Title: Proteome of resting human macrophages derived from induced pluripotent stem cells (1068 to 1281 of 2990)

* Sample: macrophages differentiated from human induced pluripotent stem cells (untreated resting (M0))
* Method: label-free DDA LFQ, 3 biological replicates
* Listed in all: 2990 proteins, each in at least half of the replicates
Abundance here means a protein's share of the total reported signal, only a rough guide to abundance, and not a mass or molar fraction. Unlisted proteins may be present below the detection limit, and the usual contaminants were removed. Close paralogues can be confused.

{"symbol": "RTN3", "name": "Reticulon-3", "share (ppm)": 120}
{"symbol": "OXSR1", "name": "Serine/threonine-protein kinase OSR1", "share (ppm)": 110}
{"symbol": "TST", "name": "Thiosulfate sulfurtransferase", "share (ppm)": 110}
{"symbol": "RRAGC/RRAGD", "name": "Ras-related GTP-binding protein C", "share (ppm)": 110}
{"symbol": "ATP13A1", "name": "Endoplasmic reticulum transmembrane helix translocase", "share (ppm)": 110}
{"symbol": "SSR1", "name": "Translocon-associated protein subunit alpha", "share (ppm)": 110}
{"symbol": "PTPA", "name": "Serine/threonine-protein phosphatase 2A activator", "share (ppm)": 110}
{"symbol": "ACAA1", "name": "3-ketoacyl-CoA thiolase, peroxisomal", "share (ppm)": 110}
{"symbol": "FERMT2", "name": "Fermitin family homolog 2", "share (ppm)": 110}
{"symbol": "GSS", "name": "Glutathione synthetase", "share (ppm)": 110}
{"symbol": "INF2", "name": "Inverted formin-2", "share (ppm)": 110}
{"symbol": "CHID1", "name": "Chitinase domain-containing protein 1", "share (ppm)": 110}
{"symbol": "A1BG", "name": "Alpha-1B-glycoprotein", "share (ppm)": 110}
{"symbol": "SACM1L", "name": "Phosphatidylinositol-3-phosphatase SAC1", "share (ppm)": 110}
{"symbol": "PSMD12", "name": "26S proteasome non-ATPase regulatory subunit 12", "share (ppm)": 110}
{"symbol": "DEK", "name": "Protein DEK", "share (ppm)": 110}
{"symbol": "DSTN", "name": "Destrin", "share (ppm)": 110}
{"symbol": "FLII", "name": "Protein flightless-1 homolog", "share (ppm)": 110}
{"symbol": "ACSL3", "name": "Fatty acid CoA ligase Acsl3", "share (ppm)": 110}
{"symbol": "RAB21", "name": "Ras-related protein Rab-21", "share (ppm)": 110}
{"symbol": "SEC61A1", "name": "Protein transport protein Sec61 subunit alpha isoform 1", "share (ppm)": 110}
{"symbol": "UBE2D3/UBE2D2", "name": "Ubiquitin-conjugating enzyme E2 D3", "share (ppm)": 110}
{"symbol": "NCF4", "name": "Neutrophil cytosol factor 4", "share (ppm)": 110}
{"symbol": "GNB2", "name": "Guanine nucleotide-binding protein G(I)/G(S)/G(T) subunit beta-2", "share (ppm)": 110}
{"symbol": "METAP2", "name": "Methionine aminopeptidase 2", "share (ppm)": 110}
{"symbol": "SLC35F6", "name": "Solute carrier family 35 member F6", "share (ppm)": 110}
{"symbol": "PSMA2", "name": "Proteasome subunit alpha type-2", "share (ppm)": 110}
{"symbol": "RPLP1", "name": "Large ribosomal subunit protein P1", "share (ppm)": 110}
{"symbol": "GET3", "name": "ATPase GET3", "share (ppm)": 110}
{"symbol": "GPX4", "name": "Phospholipid hydroperoxide glutathione peroxidase GPX4", "share (ppm)": 110}
{"symbol": "ROCK1", "name": "Rho-associated protein kinase 1", "share (ppm)": 110}
{"symbol": "COPE", "name": "Coatomer subunit epsilon", "share (ppm)": 110}
{"symbol": "DHRS7", "name": "Dehydrogenase/reductase SDR family member 7", "share (ppm)": 110}
{"symbol": "YKT6", "name": "Synaptobrevin homolog YKT6", "share (ppm)": 110}
{"symbol": "BTF3L4", "name": "Transcription factor BTF3 homolog 4", "share (ppm)": 110}
{"symbol": "GYG1", "name": "Glycogenin-1", "share (ppm)": 110}
{"symbol": "HNRNPUL1", "name": "Heterogeneous nuclear ribonucleoprotein U-like protein 1", "share (ppm)": 110}
{"symbol": "NDUFA9", "name": "NADH dehydrogenase [ubiquinone] 1 alpha subcomplex subunit 9, mitochondrial", "share (ppm)": 110}
{"symbol": "ATP5F1D", "name": "ATP synthase F(1) complex subunit delta, mitochondrial", "share (ppm)": 110}
{"symbol": "SASH3", "name": "SAM and SH3 domain-containing protein 3", "share (ppm)": 110}
{"symbol": "IDH3B", "name": "Isocitrate dehydrogenase [NAD] subunit beta, mitochondrial", "share (ppm)": 110}
{"symbol": "TXNL1", "name": "Thioredoxin-like protein 1", "share (ppm)": 110}
{"symbol": "MAP1S", "name": "Microtubule-associated protein 1S", "share (ppm)": 110}
{"symbol": "ECI1", "name": "Enoyl-CoA delta isomerase 1, mitochondrial", "share (ppm)": 110}
{"symbol": "TXNDC17", "name": "Thioredoxin domain-containing protein 17", "share (ppm)": 110}
{"symbol": "NLN", "name": "Neurolysin, mitochondrial", "share (ppm)": 110}
{"symbol": "EIF3G", "name": "Eukaryotic translation initiation factor 3 subunit G", "share (ppm)": 110}
{"symbol": "DHRS4", "name": "Dehydrogenase/reductase SDR family member 4", "share (ppm)": 110}
{"symbol": "GHITM", "name": "Growth hormone-inducible transmembrane protein", "share (ppm)": 110}
{"symbol": "EPB41L1", "name": "Band 4.1-like protein 1", "share (ppm)": 110}
{"symbol": "ARHGEF1", "name": "Rho guanine nucleotide exchange factor 1", "share (ppm)": 110}
{"symbol": "COX5B", "name": "Cytochrome c oxidase subunit 5B, mitochondrial", "share (ppm)": 110}
{"symbol": "EBP", "name": "3-beta-hydroxysteroid-Delta(8),Delta(7)-isomerase", "share (ppm)": 110}
{"symbol": "PITPNA", "name": "Phosphatidylinositol transfer protein alpha isoform", "share (ppm)": 110}
{"symbol": "SEC61B", "name": "Protein transport protein Sec61 subunit beta", "share (ppm)": 110}
{"symbol": "UBA2", "name": "SUMO-activating enzyme subunit 2", "share (ppm)": 110}
{"symbol": "SLC1A4", "name": "Neutral amino acid transporter A", "share (ppm)": 110}
{"symbol": "INPP5D", "name": "Phosphatidylinositol 3,4,5-trisphosphate 5-phosphatase 1", "share (ppm)": 110}
{"symbol": "PRAM1", "name": "PML-RARA-regulated adapter molecule 1", "share (ppm)": 100}
{"symbol": "ECHS1", "name": "Enoyl-CoA hydratase, mitochondrial", "share (ppm)": 100}
{"symbol": "RBM14", "name": "RNA-binding protein 14", "share (ppm)": 100}
{"symbol": "GALC", "name": "Galactocerebrosidase", "share (ppm)": 100}
{"symbol": "WASHC4", "name": "WASH complex subunit 4", "share (ppm)": 100}
{"symbol": "IPO7", "name": "Importin-7", "share (ppm)": 100}
{"symbol": "HTT", "name": "Huntingtin", "share (ppm)": 100}
{"symbol": "STK4", "name": "Serine/threonine-protein kinase 4", "share (ppm)": 100}
{"symbol": "PSMB7", "name": "Proteasome subunit beta type-7", "share (ppm)": 100}
{"symbol": "BCLAF1", "name": "Bcl-2-associated transcription factor 1", "share (ppm)": 100}
{"symbol": "NAA15", "name": "N-alpha-acetyltransferase 15, NatA auxiliary subunit", "share (ppm)": 100}
{"symbol": "RAP1A", "name": "Ras-related protein Rap-1A", "share (ppm)": 100}
{"symbol": "SRP14", "name": "Signal recognition particle 14 kDa protein", "share (ppm)": 100}
{"symbol": "LNPEP", "name": "Leucyl-cystinyl aminopeptidase", "share (ppm)": 100}
{"symbol": "SGPL1", "name": "Sphingosine-1-phosphate lyase 1", "share (ppm)": 100}
{"symbol": "CYB5B", "name": "Cytochrome b5 type B", "share (ppm)": 100}
{"symbol": "IST1", "name": "IST1 homolog", "share (ppm)": 100}
{"symbol": "CCDC22", "name": "Coiled-coil domain-containing protein 22", "share (ppm)": 100}
{"symbol": "CBR1", "name": "Carbonyl reductase [NADPH] 1", "share (ppm)": 100}
{"symbol": "HNRNPH3", "name": "Heterogeneous nuclear ribonucleoprotein H3", "share (ppm)": 100}
{"symbol": "PPCS", "name": "Phosphopantothenate--cysteine ligase", "share (ppm)": 100}
{"symbol": "RPL36AL/RPL36A", "name": "Ribosomal protein eL42-like", "share (ppm)": 100}
{"symbol": "PTGR1", "name": "Prostaglandin reductase 1", "share (ppm)": 100}
{"symbol": "CNP", "name": "2',3'-cyclic-nucleotide 3'-phosphodiesterase", "share (ppm)": 100}
{"symbol": "DNAJC13", "name": "DnaJ homolog subfamily C member 13", "share (ppm)": 100}
{"symbol": "OLA1", "name": "Obg-like ATPase 1", "share (ppm)": 100}
{"symbol": "PYM1", "name": "Partner of Y14 and mago", "share (ppm)": 100}
{"symbol": "UBA6", "name": "Ubiquitin-like modifier-activating enzyme 6", "share (ppm)": 99}
{"symbol": "P4HA1", "name": "Prolyl 4-hydroxylase subunit alpha-1", "share (ppm)": 99}
{"symbol": "RBBP7", "name": "Histone-binding protein RBBP7", "share (ppm)": 99}
{"symbol": "MVD", "name": "Diphosphomevalonate decarboxylase", "share (ppm)": 99}
{"symbol": "OCIAD1", "name": "OCIA domain-containing protein 1", "share (ppm)": 99}
{"symbol": "PRKCB", "name": "Protein kinase C beta type", "share (ppm)": 99}
{"symbol": "EMD", "name": "Emerin", "share (ppm)": 99}
{"symbol": "NECAP2", "name": "Adaptin ear-binding coat-associated protein 2", "share (ppm)": 99}
{"symbol": "UPF1", "name": "Regulator of nonsense transcripts 1", "share (ppm)": 99}
{"symbol": "SF3A1", "name": "Splicing factor 3A subunit 1", "share (ppm)": 99}
{"symbol": "UBE2M", "name": "NEDD8-conjugating enzyme Ubc12", "share (ppm)": 99}
{"symbol": "ACO1", "name": "Cytoplasmic aconitate hydratase", "share (ppm)": 98}
{"symbol": "SAR1A", "name": "Small COPII coat GTPase SAR1A", "share (ppm)": 98}
{"symbol": "VAC14", "name": "Protein VAC14 homolog", "share (ppm)": 98}
{"symbol": "PTPN1", "name": "Tyrosine-protein phosphatase non-receptor type 1", "share (ppm)": 98}
{"symbol": "TMOD3", "name": "Tropomodulin-3", "share (ppm)": 98}
{"symbol": "CNPY3", "name": "Protein canopy homolog 3", "share (ppm)": 98}
{"symbol": "PAICS", "name": "Bifunctional phosphoribosylaminoimidazole carboxylase/phosphoribosylaminoimidazole succinocarboxamide synthetase", "share (ppm)": 98}
{"symbol": "NIPSNAP2", "name": "Protein NipSnap homolog 2", "share (ppm)": 98}
{"symbol": "AK3", "name": "GTP:AMP phosphotransferase AK3, mitochondrial", "share (ppm)": 97}
{"symbol": "RPL30", "name": "Large ribosomal subunit protein eL30", "share (ppm)": 97}
{"symbol": "LPL", "name": "Lipoprotein lipase", "share (ppm)": 97}
{"symbol": "ALDH16A1", "name": "Aldehyde dehydrogenase family 16 member A1", "share (ppm)": 97}
{"symbol": "EIF3F", "name": "Eukaryotic translation initiation factor 3 subunit F", "share (ppm)": 97}
{"symbol": "RTN1", "name": "Reticulon-1", "share (ppm)": 97}
{"symbol": "ACIN1", "name": "Apoptotic chromatin condensation inducer in the nucleus", "share (ppm)": 97}
{"symbol": "PCMT1", "name": "Protein-L-isoaspartate(D-aspartate) O-methyltransferase", "share (ppm)": 97}
{"symbol": "CRABP2", "name": "Cellular retinoic acid-binding protein 2", "share (ppm)": 96}
{"symbol": "ARHGAP18", "name": "Rho GTPase-activating protein 18", "share (ppm)": 95}
{"symbol": "TMED5", "name": "Transmembrane emp24 domain-containing protein 5", "share (ppm)": 95}
{"symbol": "NRAS/HRAS", "name": "GTPase NRas", "share (ppm)": 95}
{"symbol": "WAS", "name": "Actin nucleation-promoting factor WAS", "share (ppm)": 94}
{"symbol": "OSBP", "name": "Oxysterol-binding protein 1", "share (ppm)": 94}
{"symbol": "FECH", "name": "Ferrochelatase, mitochondrial", "share (ppm)": 94}
{"symbol": "VPS16", "name": "Vacuolar protein sorting-associated protein 16 homolog", "share (ppm)": 94}
{"symbol": "AGK", "name": "Acylglycerol kinase, mitochondrial", "share (ppm)": 94}
{"symbol": "RPL38", "name": "Large ribosomal subunit protein eL38", "share (ppm)": 94}
{"symbol": "GABARAPL2", "name": "Gamma-aminobutyric acid receptor-associated protein-like 2", "share (ppm)": 94}
{"symbol": "AGPS", "name": "Alkyldihydroxyacetonephosphate synthase, peroxisomal", "share (ppm)": 94}
{"symbol": "GBA1", "name": "Lysosomal acid glucosylceramidase", "share (ppm)": 93}
{"symbol": "ELMO1", "name": "Engulfment and cell motility protein 1", "share (ppm)": 93}
{"symbol": "RSL1D1", "name": "Ribosomal L1 domain-containing protein 1", "share (ppm)": 93}
{"symbol": "HNMT", "name": "Histamine N-methyltransferase", "share (ppm)": 93}
{"symbol": "MCCC1", "name": "Methylcrotonoyl-CoA carboxylase subunit alpha, mitochondrial", "share (ppm)": 93}
{"symbol": "CRK", "name": "Adapter molecule crk", "share (ppm)": 93}
{"symbol": "TSN", "name": "Translin", "share (ppm)": 93}
{"symbol": "DNAJC5", "name": "DnaJ homolog subfamily C member 5", "share (ppm)": 92}
{"symbol": "UQCRQ", "name": "Cytochrome b-c1 complex subunit 8", "share (ppm)": 92}
{"symbol": "TXNDC5", "name": "Thioredoxin domain-containing protein 5", "share (ppm)": 92}
{"symbol": "FUBP3", "name": "Far upstream element-binding protein 3", "share (ppm)": 92}
{"symbol": "CD82", "name": "CD82 antigen", "share (ppm)": 92}
{"symbol": "PSMD5", "name": "26S proteasome non-ATPase regulatory subunit 5", "share (ppm)": 92}
{"symbol": "PUF60", "name": "Poly(U)-binding-splicing factor PUF60", "share (ppm)": 92}
{"symbol": "UBE2K", "name": "Ubiquitin-conjugating enzyme E2 K", "share (ppm)": 92}
{"symbol": "NOMO2/NOMO3", "name": "BOS complex subunit NOMO2", "share (ppm)": 92}
{"symbol": "UFM1", "name": "Ubiquitin-fold modifier 1", "share (ppm)": 92}
{"symbol": "MBOAT7", "name": "Membrane-bound acylglycerophosphatidylinositol O-acyltransferase MBOAT7", "share (ppm)": 91}
{"symbol": "CLINT1", "name": "Clathrin interactor 1", "share (ppm)": 91}
{"symbol": "SUGT1", "name": "Protein SGT1 homolog", "share (ppm)": 91}
{"symbol": "MAOA", "name": "Amine oxidase [flavin-containing] A", "share (ppm)": 91}
{"symbol": "BLMH", "name": "Bleomycin hydrolase", "share (ppm)": 91}
{"symbol": "DAB2", "name": "Disabled homolog 2", "share (ppm)": 91}
{"symbol": "QDPR", "name": "Dihydropteridine reductase", "share (ppm)": 91}
{"symbol": "CTSA", "name": "Lysosomal protective protein", "share (ppm)": 91}
{"symbol": "SEC23A", "name": "Protein transport protein Sec23A", "share (ppm)": 91}
{"symbol": "IGF2R", "name": "Cation-independent mannose-6-phosphate receptor", "share (ppm)": 91}
{"symbol": "CDS2", "name": "Phosphatidate cytidylyltransferase 2", "share (ppm)": 91}
{"symbol": "ADA", "name": "Adenosine deaminase", "share (ppm)": 90}
{"symbol": "HSD17B11", "name": "Estradiol 17-beta-dehydrogenase 11", "share (ppm)": 90}
{"symbol": "CCDC162P", "name": "Coiled-coil domain-containing protein 162", "share (ppm)": 90}
{"symbol": "CAPRIN1", "name": "Caprin-1", "share (ppm)": 90}
{"symbol": "GFM1", "name": "Elongation factor G, mitochondrial", "share (ppm)": 90}
{"symbol": "BTF3", "name": "Transcription factor BTF3", "share (ppm)": 90}
{"symbol": "CNPY2", "name": "Canopy FGF signaling regulator 2", "share (ppm)": 90}
{"symbol": "AP2B1", "name": "AP-2 complex subunit beta", "share (ppm)": 89}
{"symbol": "RANBP2", "name": "E3 SUMO-protein ligase RanBP2", "share (ppm)": 89}
{"symbol": "AIMP1", "name": "Aminoacyl tRNA synthase complex-interacting multifunctional protein 1", "share (ppm)": 89}
{"symbol": "SCAMP3", "name": "Secretory carrier-associated membrane protein 3", "share (ppm)": 89}
{"symbol": "MAPK3", "name": "Mitogen-activated protein kinase 3", "share (ppm)": 89}
{"symbol": "UBXN1", "name": "UBX domain-containing protein 1", "share (ppm)": 88}
{"symbol": "CD14", "name": "Monocyte differentiation antigen CD14", "share (ppm)": 88}
{"symbol": "RDH11", "name": "Retinol dehydrogenase 11", "share (ppm)": 88}
{"symbol": "STAT3", "name": "Signal transducer and activator of transcription 3", "share (ppm)": 88}
{"symbol": "USP9X", "name": "Ubiquitin carboxyl-terminal hydrolase 9X", "share (ppm)": 88}
{"symbol": "SRPRA", "name": "Signal recognition particle receptor subunit alpha", "share (ppm)": 88}
{"symbol": "SFXN1", "name": "Sideroflexin-1", "share (ppm)": 88}
{"symbol": "SNX27", "name": "Sorting nexin-27", "share (ppm)": 87}
{"symbol": "VAMP3", "name": "Vesicle-associated membrane protein 3", "share (ppm)": 87}
{"symbol": "ECPAS", "name": "Proteasome adapter and scaffold protein ECM29", "share (ppm)": 87}
{"symbol": "CD276", "name": "CD276 antigen", "share (ppm)": 87}
{"symbol": "ATP5PD", "name": "ATP synthase peripheral stalk subunit d, mitochondrial", "share (ppm)": 86}
{"symbol": "AMDHD2", "name": "N-acetylglucosamine-6-phosphate deacetylase", "share (ppm)": 86}
{"symbol": "FAM120A", "name": "Constitutive coactivator of PPAR-gamma-like protein 1", "share (ppm)": 86}
{"symbol": "MTHFD2", "name": "Bifunctional methylenetetrahydrofolate dehydrogenase/cyclohydrolase, mitochondrial", "share (ppm)": 86}
{"symbol": "ACADS", "name": "Short-chain specific acyl-CoA dehydrogenase, mitochondrial", "share (ppm)": 86}
{"symbol": "LIMA1", "name": "LIM domain and actin-binding protein 1", "share (ppm)": 86}
{"symbol": "SKP1", "name": "S-phase kinase-associated protein 1", "share (ppm)": 86}
{"symbol": "MCCC2", "name": "Methylcrotonoyl-CoA carboxylase beta chain, mitochondrial", "share (ppm)": 85}
{"symbol": "MTAP", "name": "S-methyl-5'-thioadenosine phosphorylase", "share (ppm)": 85}
{"symbol": "BUB3", "name": "Mitotic checkpoint protein BUB3", "share (ppm)": 85}
{"symbol": "CD47", "name": "Leukocyte surface antigen CD47", "share (ppm)": 85}
{"symbol": "TMEM109", "name": "Voltage-gated monoatomic cation channel TMEM109", "share (ppm)": 84}
{"symbol": "HS1BP3", "name": "HCLS1-binding protein 3", "share (ppm)": 84}
{"symbol": "RUVBL1", "name": "RuvB-like 1", "share (ppm)": 84}
{"symbol": "ARHGEF2", "name": "Rho guanine nucleotide exchange factor 2", "share (ppm)": 84}
{"symbol": "SRRT", "name": "Serrate RNA effector molecule homolog", "share (ppm)": 84}
{"symbol": "TIGAR", "name": "Fructose-2,6-bisphosphatase TIGAR", "share (ppm)": 84}
{"symbol": "VPS18", "name": "Vacuolar protein sorting-associated protein 18 homolog", "share (ppm)": 83}
{"symbol": "UBE2I", "name": "SUMO-conjugating enzyme UBC9", "share (ppm)": 83}
{"symbol": "ACSF3", "name": "Malonate--CoA ligase ACSF3, mitochondrial", "share (ppm)": 83}
{"symbol": "TUBA1A/TUBA3D/TUBA3C/…", "name": "Tubulin alpha-1A chain", "share (ppm)": 83}
{"symbol": "ADA2", "name": "Adenosine deaminase 2", "share (ppm)": 83}
{"symbol": "PNPO", "name": "Pyridoxine-5'-phosphate oxidase", "share (ppm)": 83}
{"symbol": "HAGH", "name": "Hydroxyacylglutathione hydrolase, mitochondrial", "share (ppm)": 82}
{"symbol": "MOGS", "name": "Mannosyl-oligosaccharide glucosidase", "share (ppm)": 82}
{"symbol": "CEP170", "name": "Centrosomal protein of 170 kDa", "share (ppm)": 82}
{"symbol": "HMGN1", "name": "Non-histone chromosomal protein HMG-14", "share (ppm)": 82}
{"symbol": "SRSF7", "name": "Serine/arginine-rich splicing factor 7", "share (ppm)": 82}
{"symbol": "NDUFB10", "name": "NADH dehydrogenase [ubiquinone] 1 beta subcomplex subunit 10", "share (ppm)": 82}
{"symbol": "SNX9", "name": "Sorting nexin-9", "share (ppm)": 82}
{"symbol": "DPP9", "name": "Dipeptidyl peptidase 9", "share (ppm)": 82}
{"symbol": "NPLOC4", "name": "Nuclear protein localization protein 4 homolog", "share (ppm)": 82}
{"symbol": "TBCB", "name": "Tubulin-folding cofactor B", "share (ppm)": 82}
{"symbol": "CHMP4A", "name": "Charged multivesicular body protein 4a", "share (ppm)": 82}
{"symbol": "PCCA", "name": "Propionyl-CoA carboxylase alpha chain, mitochondrial", "share (ppm)": 81}
{"symbol": "LPP", "name": "Lipoma-preferred partner", "share (ppm)": 81}
{"symbol": "COX5A", "name": "Cytochrome c oxidase subunit 5A, mitochondrial", "share (ppm)": 81}
{"symbol": "PSAT1", "name": "Phosphoserine aminotransferase", "share (ppm)": 81}
{"symbol": "DTYMK", "name": "Thymidylate kinase", "share (ppm)": 81}